Bos taurus ROGDI (Protein rogdi homolog)

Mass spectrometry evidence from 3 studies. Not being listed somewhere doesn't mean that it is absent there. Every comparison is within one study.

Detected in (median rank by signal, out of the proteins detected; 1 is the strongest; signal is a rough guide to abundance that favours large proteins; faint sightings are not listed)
sperm  rank 1300 of 2500 (1 study)
arcuate nucleus  rank 2600 of 4300 (1 study)
anterior pituitary  rank 2600 of 3800 (1 study)